# MXAN_0633 – DNA-binding protein in Myxococcus xanthus [Q1DEM2]

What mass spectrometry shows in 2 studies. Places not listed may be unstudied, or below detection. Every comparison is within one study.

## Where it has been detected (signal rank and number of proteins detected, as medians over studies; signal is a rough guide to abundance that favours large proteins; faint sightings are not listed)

* cultured cells: #1200 of 4500 (2 studies, 660 to 1700)

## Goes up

* mitomycin C (5 h) vs untreated — exponentially growing suspension cultures of Myxococcus xanthus DK1622 in CTT medium — 7.1x (n=4)

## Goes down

* ddiA deletion vs wild type — exponentially growing suspension cultures of Myxococcus xanthus DK1622 in CTT medium — quantified only in WT untreated (n=4)
* ddiA deletion vs wild type, both treated with mitomycin C for 5 h — exponentially growing suspension cultures of Myxococcus xanthus DK1622 in CTT medium — quantified only in WT MMC 5 h (n=4)